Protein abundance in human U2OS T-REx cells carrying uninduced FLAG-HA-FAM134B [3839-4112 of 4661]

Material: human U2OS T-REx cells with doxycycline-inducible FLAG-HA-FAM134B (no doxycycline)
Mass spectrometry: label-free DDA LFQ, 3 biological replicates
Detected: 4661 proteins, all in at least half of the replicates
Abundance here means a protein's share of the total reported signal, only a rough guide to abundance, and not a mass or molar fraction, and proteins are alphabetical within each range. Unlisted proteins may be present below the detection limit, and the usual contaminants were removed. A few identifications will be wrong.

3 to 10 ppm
Gene	Protein id	Protein name
AARS2	Q5JTZ9	Alanine--tRNA ligase, mitochondrial
ABCB1/ABCB4	P08183	ATP-dependent translocase ABCB1
ABI2	Q9NYB9	Abl interactor 2
ABR	Q12979	Active breakpoint cluster region-related protein
ACBD6	Q9BR61	Acyl-CoA-binding domain-containing protein 6
ACSS2	Q9NR19	Acetyl-coenzyme A synthetase, cytoplasmic
ADAM17	P78536	Disintegrin and metalloproteinase domain-containing protein 17
ADNP	Q9H2P0	Activity-dependent neuroprotector homeobox protein
AFG2B	Q9BVQ7	ATPase family gene 2 protein homolog B
AGA	P20933	N(4)-(beta-N-acetylglucosaminyl)-L-asparaginase
AGFG2	O95081	Arf-GAP domain and FG repeat-containing protein 2
AKT2	P31751	RAC-beta serine/threonine-protein kinase
ALG2	Q9H553	Alpha-1,3/1,6-mannosyltransferase ALG2
ANKRD28	O15084	Serine/threonine-protein phosphatase 6 regulatory ankyrin repeat subunit A
ANTXR1	Q9H6X2	Anthrax toxin receptor 1
ARHGAP35	Q9NRY4	Rho GTPase-activating protein 35
ASAH1	Q13510	Acid ceramidase
ATE1	O95260	Arginyl-tRNA--protein transferase 1
ATN1	P54259	Atrophin-1
ATP11A	P98196	Phospholipid-transporting ATPase IH
AURKAIP1	Q9NWT8	Small ribosomal subunit protein mS38
BCAS3	Q9H6U6	BCAS3 microtubule associated cell migration factor
BCL2L12	Q9HB09	Bcl-2-like protein 12
BCL9L	Q86UU0	B-cell CLL/lymphoma 9-like protein
BOD1L1	Q8NFC6	Biorientation of chromosomes in cell division protein 1-like 1
BRAP	Q7Z569	BRCA1-associated protein
BUB1	O43683	Mitotic checkpoint serine/threonine-protein kinase BUB1
C11orf98	E9PRG8	Uncharacterized protein C11orf98
C19orf25	Q9UFG5	UPF0449 protein C19orf25
C5orf22	Q49AR2	UPF0489 protein C5orf22
CBWD3	Q5JTY2	COBW domain-containing protein 5
CC2D1A	Q6P1N0	Coiled-coil and C2 domain-containing protein 1A
CC2D1B	Q5T0F9	Coiled-coil and C2 domain-containing protein 1B
CCDC43	Q96MW1	Coiled-coil domain-containing protein 43
CCDC88A	Q3V6T2	Girdin
CCM2	Q9BSQ5	Cerebral cavernous malformations 2 protein
CCNDBP1	O95273	Cyclin-D1-binding protein 1
CD47	Q08722	Leukocyte surface antigen CD47
CD70	P32970	CD70 antigen
CD99	P14209	CD99 antigen
CEBPZOS	A8MTT3	Protein CEBPZOS
CEMIP2	Q9UHN6	Cell surface hyaluronidase CEMIP2
CENPE	Q02224	Centromere-associated protein E
CEP131	Q9UPN4	Centrosomal protein of 131 kDa
CEP164	Q9UPV0	Centrosomal protein of 164 kDa
CEPT1	Q9Y6K0	Choline/ethanolaminephosphotransferase 1
CERT1	Q9Y5P4	Ceramide transfer protein
CFAP298	P57076	Cilia- and flagella-associated protein 298
CGGBP1	Q9UFW8	CGG triplet repeat-binding protein 1
CLP1	Q92989	Polyribonucleotide 5'-hydroxyl-kinase Clp1
COG2	Q14746	Conserved oligomeric Golgi complex subunit 2
COL4A1	P02462	Collagen alpha-1(IV) chain
CPD	O75976	Carboxypeptidase D
CRACR2A	Q9BSW2	EF-hand calcium-binding domain-containing protein 4B
CRADD	P78560	Death domain-containing protein CRADD
CROCC2	H7BZ55	Ciliary rootlet coiled-coil protein 2
CTCF	P49711	Transcriptional repressor CTCF
CTNNBIP1	Q9NSA3	Beta-catenin-interacting protein 1
CXorf38	Q8TB03	Uncharacterized protein CXorf38
CYTH3/CYTH2	O43739	Cytohesin-3
DAB2	P98082	Disabled homolog 2
DCAF6	Q58WW2	DDB1- and CUL4-associated factor 6
DDHD1	Q8NEL9	Phospholipase DDHD1
DENND10/DENND10P1	Q8TCE6	DENN domain-containing protein 10
DHCR7	Q9UBM7	7-dehydrocholesterol reductase
DIP2B	Q9P265	Disco-interacting protein 2 homolog B
DNAAF2	Q9NVR5	Protein kintoun
DNASE2	O00115	Deoxyribonuclease-2-alpha
DPH6	Q7L8W6	Diphthine--ammonia ligase
DSCC1	Q9BVC3	Sister chromatid cohesion protein DCC1
DSN1	Q9H410	Kinetochore-associated protein DSN1 homolog
EBNA1BP2	Q99848	Probable rRNA-processing protein EBP2
EDRF1	Q3B7T1	Erythroid differentiation-related factor 1
ELOF1	P60002	Transcription elongation factor 1 homolog
EMC4	Q5J8M3	ER membrane protein complex subunit 4
ENDOD1	O94919	Endonuclease domain-containing 1 protein
EPB41L5	Q9HCM4	Band 4.1-like protein 5
EPDR1	Q9UM22	Mammalian ependymin-related protein 1
EPS8	Q12929	Epidermal growth factor receptor kinase substrate 8
ERCC2	P18074	General transcription and DNA repair factor IIH helicase subunit XPD
ERGIC1	Q969X5	Endoplasmic reticulum-Golgi intermediate compartment protein 1
ESYT2	A0FGR8	Extended synaptotagmin-2
EXOC3	O60645	Exocyst complex component 3
F3	P13726	Tissue factor
F7	P08709	Coagulation factor VII
FAM118A	Q9NWS6	Protein FAM118A
FAM133B/FAM133A	Q5BKY9	Protein FAM133B
FAM20B	O75063	Glycosaminoglycan xylosylkinase
FAM83G	A6ND36	Protein FAM83G
FAS	P25445	Tumor necrosis factor receptor superfamily member 6
FBXL12	Q9NXK8	F-box/LRR-repeat protein 12
FERMT1	Q9BQL6	Fermitin family homolog 1
FLCN	Q8NFG4	Folliculin
FLVCR1	Q9Y5Y0	Choline/ethanolamine transporter FLVCR1
FLYWCH2	Q96CP2	FLYWCH family member 2
FNBP4	Q8N3X1	Formin-binding protein 4
FPGS	Q05932	Folylpolyglutamate synthase, mitochondrial
FRMD8	Q9BZ67	FERM domain-containing protein 8
GEMIN2	O14893	Gem-associated protein 2
GEMIN7	Q9H840	Gem-associated protein 7
GLI2/GLI3	P10070	Zinc finger protein GLI2
GM2A	P17900	Ganglioside GM2 activator
GNB1L	Q9BYB4	Guanine nucleotide-binding protein subunit beta-like protein 1
GPAA1	O43292	GPI-anchor transamidase component GPAA1
GPAT4	Q86UL3	Glycerol-3-phosphate acyltransferase 4
GTF2A1	P52655	Transcription initiation factor IIA subunit 1
H2BC21/H2BC3/H2BC17/…	Q16778	Histone H2B type 2-E
HAUS4	Q9H6D7	HAUS augmin-like complex subunit 4
HDAC3	O15379	Histone deacetylase 3
HECTD3	Q5T447	E3 ubiquitin-protein ligase HECTD3
HELB	Q8NG08	DNA helicase B
HERC1	Q15751	Probable E3 ubiquitin-protein ligase HERC1
HMGN5	P82970	High mobility group nucleosome-binding domain-containing protein 5
HS2ST1	Q7LGA3	Heparan sulfate 2-O-sulfotransferase 1
HSCB	Q8IWL3	Iron-sulfur cluster co-chaperone protein HscB
HSPA12A	O43301	Heat shock 70 kDa protein 12A
HSPG2	P98160	Basement membrane-specific heparan sulfate proteoglycan core protein
IFI30	P13284	Gamma-interferon-inducible lysosomal thiol reductase
IFRD2	Q12894	Interferon-related developmental regulator 2
IGF1R	P08069	Insulin-like growth factor 1 receptor
INPP5F	Q9Y2H2	Phosphatidylinositide phosphatase SAC2
INTS10	Q9NVR2	Integrator complex subunit 10
INTS4	Q96HW7	Integrator complex subunit 4
IRF2BP1	Q8IU81	Interferon regulatory factor 2-binding protein 1
IVNS1ABP	Q9Y6Y0	Influenza virus NS1A-binding protein
KAT8	Q9H7Z6	Histone acetyltransferase KAT8
KCTD14	Q9BQ13	BTB/POZ domain-containing protein KCTD14
KCTD21	Q4G0X4	BTB/POZ domain-containing protein KCTD21
KCTD9	Q7L273	BTB/POZ domain-containing protein KCTD9
KIF5C	O60282	Kinesin heavy chain isoform 5C
KLC4	Q9NSK0	Kinesin light chain 4
KNL1	Q8NG31	Outer kinetochore KNL1 complex subunit KNL1
LCMT2	O60294	tRNA wybutosine-synthesizing protein 4
LDLRAP1	Q5SW96	Low density lipoprotein receptor adapter protein 1
LEMD3	Q9Y2U8	Inner nuclear membrane protein Man1
LIG3	P49916	DNA ligase 3
LMAN2L	Q9H0V9	VIP36-like protein
LMF2	Q9BU23	Lipase maturation factor 2
LNPEP	Q9UIQ6	Leucyl-cystinyl aminopeptidase
LRRC8E	Q6NSJ5	Volume-regulated anion channel subunit LRRC8E
LSR	Q86X29	Lipolysis-stimulated lipoprotein receptor
MAEA	Q7L5Y9	E3 ubiquitin-protein transferase MAEA
MAP4K5	Q9Y4K4	Mitogen-activated protein kinase kinase kinase kinase 5
MAP7D2	Q96T17	MAP7 domain-containing protein 2
MARK1/MARK3	Q9P0L2	Serine/threonine-protein kinase MARK1
MAVS	Q7Z434	Mitochondrial antiviral-signaling protein
MCFD2	Q8NI22	Multiple coagulation factor deficiency protein 2
MED23	Q9ULK4	Mediator of RNA polymerase II transcription subunit 23
MED29	Q9NX70	Mediator of RNA polymerase II transcription subunit 29
MELK	Q14680	Maternal embryonic leucine zipper kinase
MFAP1	P55081	Microfibrillar-associated protein 1
MPDU1	J3KSI4	Mannose-P-dolichol utilization defect 1 protein
MPHOSPH10	O00566	U3 small nucleolar ribonucleoprotein protein MPP10
MPP1	Q00013	55 kDa erythrocyte membrane protein
MRPL52	Q86TS9	Large ribosomal subunit protein mL52
MRPS24	Q96EL2	Small ribosomal subunit protein uS3m
MTG1	Q9BT17	Mitochondrial ribosome-associated GTPase 1
MTHFS	P49914	5-formyltetrahydrofolate cyclo-ligase
MYL1/MYL3	P05976	Myosin light chain 1/3, skeletal muscle isoform
NAA40	Q86UY6	N-alpha-acetyltransferase 40
NCEH1	Q6PIU2	Neutral cholesterol ester hydrolase 1
NEDD4L	Q96PU5	E3 ubiquitin-protein ligase NEDD4-like
NFATC2IP	Q8NCF5	NFATC2-interacting protein
NOC3L	Q8WTT2	Nucleolar complex protein 3 homolog
NOL6	Q9H6R4	Nucleolar protein 6
NSMAF	Q92636	Protein FAN
NTAQ1	Q96HA8	Protein N-terminal glutamine amidohydrolase
NUP210	Q8TEM1	Nuclear pore membrane glycoprotein 210
OIP5	O43482	Protein Mis18-beta
OPA3	Q9H6K4	Optic atrophy 3 protein
OPLAH	O14841	5-oxoprolinase
OS9	Q13438	Protein OS-9
OTUD7B	Q6GQQ9	OTU domain-containing protein 7B
PACS1	Q6VY07	Phosphofurin acidic cluster sorting protein 1
PANK4	Q9NVE7	4'-phosphopantetheine phosphatase
PARG	Q86W56	Poly(ADP-ribose) glycohydrolase
PARP10	Q53GL7	Protein mono-ADP-ribosyltransferase PARP10
PCBP4	P57723	Poly(rC)-binding protein 4
PDCD4	Q53EL6	Programmed cell death protein 4
PDP1	Q9P0J1	[Pyruvate dehydrogenase [acetyl-transferring]]-phosphatase 1, mitochondrial
PDZD11	Q5EBL8	PDZ domain-containing protein 11
PELP1	Q8IZL8	Proline-, glutamic acid- and leucine-rich protein 1
PGM2L1	Q6PCE3	Glucose 1,6-bisphosphate synthase
PHACTR4	Q8IZ21	Phosphatase and actin regulator 4
PLCB2	Q00722	1-phosphatidylinositol 4,5-bisphosphate phosphodiesterase beta-2
PMF1	Q6P1K2	Polyamine-modulated factor 1
PML	P29590	Protein PML
POLE2	P56282	DNA polymerase epsilon subunit 2
POLE4	Q9NR33	DNA polymerase epsilon subunit 4
POLR1G	O15446	DNA-directed RNA polymerase I subunit RPA34
POMP	Q9Y244	Proteasome maturation protein
PPFIA1/PPFIA2	Q13136	Liprin-alpha-1
PPIC	P45877	Peptidyl-prolyl cis-trans isomerase C
PPP3CB	P16298	Serine/threonine-protein phosphatase 2B catalytic subunit beta isoform
PRAF2	O60831	PRA1 family protein 2
PRC1	O43663	Protein regulator of cytokinesis 1
PRORP	O15091	Mitochondrial ribonuclease P catalytic subunit
PROSER2	Q86WR7	Proline and serine-rich protein 2
PTBP3	O95758	Polypyrimidine tract-binding protein 3
PUM2	Q8TB72	Pumilio homolog 2
QRSL1	Q9H0R6	Glutamyl-tRNA(Gln) amidotransferase subunit A, mitochondrial
R3HCC1	Q9Y3T6	R3H and coiled-coil domain-containing protein 1
RAB12	Q6IQ22	Ras-related protein Rab-12
RAB5A	P20339	Ras-related protein Rab-5A
RABAC1	Q9UI14	Prenylated Rab acceptor protein 1
RABL2B/RABL2A	Q9UNT1	Rab-like protein 2B
RAD51	Q06609	DNA repair protein RAD51 homolog 1
RAD9A	Q99638	Cell cycle checkpoint control protein RAD9A
RALY	Q9UKM9	RNA-binding protein Raly
RASA4/RASA4B	O43374	Ras GTPase-activating protein 4
RETSAT	Q6NUM9	All-trans-retinol 13,14-reductase
RICTOR	Q6R327	Rapamycin-insensitive companion of mTOR
RIPK2	O43353	Receptor-interacting serine/threonine-protein kinase 2
RLIG1	Q8N999	RNA ligase 1
RMND5A	Q9H871	E3 ubiquitin-protein transferase RMND5A
RPL7L1	Q6DKI1	Ribosomal protein uL30-like
RPP25L	Q8N5L8	Ribonuclease P protein subunit p25-like protein
RPS10-NUDT3	S4R435	Small ribosomal subunit protein eS10
RUSF1	Q96GQ5	RUS family member 1
RWDD2B	P57060	RWD domain-containing protein 2B
SAMD4B	Q5PRF9	Protein Smaug homolog 2
SAP30	O75446	Histone deacetylase complex subunit SAP30
SCFD2	Q8WU76	Sec1 family domain-containing protein 2
SDCBP	O00560	Syntenin-1
SKA1	Q96BD8	SKA complex subunit 1
SLC1A4	P43007	Neutral amino acid transporter A
SMIM12	Q96EX1	Small integral membrane protein 12
SNX7	Q9UNH6	Sorting nexin-7
SP100	P23497	Nuclear autoantigen Sp-100
SPAG1	Q07617	Sperm-associated antigen 1
SPAST	Q9UBP0	Spastin
SRPK2	P78362	SRSF protein kinase 2
SRSF4	Q08170	Serine/arginine-rich splicing factor 4
SRSF9	Q13242	Serine/arginine-rich splicing factor 9
SSH3	Q8TE77	Protein phosphatase Slingshot homolog 3
STAG1	Q8WVM7	Cohesin subunit SA-1
STARD4	Q96DR4	StAR-related lipid transfer protein 4
STARD7	Q9NQZ5	StAR-related lipid transfer protein 7, mitochondrial
STK38L	Q9Y2H1	Serine/threonine-protein kinase 38-like
TAF15	Q92804	TATA-binding protein-associated factor 2N
TAF9B/TAF9	Q9HBM6	Transcription initiation factor TFIID subunit 9B
TANC1	Q9C0D5	Protein TANC1
TBC1D24	Q9ULP9	TBC1 domain family member 24
TIMM17A/TIMM17B	Q99595	Mitochondrial import inner membrane translocase subunit Tim17-A
TIMM8B	Q9Y5J9	Mitochondrial import inner membrane translocase subunit Tim8 B
TIMMDC1	Q9NPL8	Complex I assembly factor TIMMDC1, mitochondrial
TJAP1	Q5JTD0	Tight junction-associated protein 1
TMED1	Q13445	Transmembrane emp24 domain-containing protein 1
TOMM22	Q9NS69	Mitochondrial import receptor subunit TOM22 homolog
TOX4	O94842	TOX high mobility group box family member 4
TRIM56	Q9BRZ2	E3 ubiquitin-protein ligase TRIM56
TRIP4	Q15650	Activating signal cointegrator 1
TRIR	Q9BQ61	Telomerase RNA component interacting RNase
TRMT1L	Q7Z2T5	tRNA (guanine(27)-N(2))-dimethyltransferase
TXNL4B	Q9NX01	Thioredoxin-like protein 4B
UBAC1	Q9BSL1	Ubiquitin-associated domain-containing protein 1
UBAP1	Q9NZ09	Ubiquitin-associated protein 1
UBE3C	Q15386	Ubiquitin-protein ligase E3C
UGT8	Q16880	2-hydroxyacylsphingosine 1-beta-galactosyltransferase
USP33	Q8TEY7	Ubiquitin carboxyl-terminal hydrolase 33
USP34	Q70CQ2	Ubiquitin carboxyl-terminal hydrolase 34
UTP3	Q9NQZ2	Something about silencing protein 10
VPS26B	Q4G0F5	Vacuolar protein sorting-associated protein 26B
VPS41	P49754	Vacuolar protein sorting-associated protein 41 homolog
WASF1	Q92558	Actin-binding protein WASF1
WDCP	Q9H6R7	WD repeat and coiled-coil-containing protein
WDR13	Q9H1Z4	WD repeat-containing protein 13
WDR73	Q6P4I2	Integrator complex assembly factor WDR73
WWP2	O00308	NEDD4-like E3 ubiquitin-protein ligase WWP2
YOD1	Q5VVQ6	Ubiquitin thioesterase OTU1
ZFAND1	Q8TCF1	AN1-type zinc finger protein 1
ZFYVE1	Q9HBF4	Zinc finger FYVE domain-containing protein 1
ZMAT2	Q96NC0	Zinc finger matrin-type protein 2
ZNHIT2	Q9UHR6	Zinc finger HIT domain-containing protein 2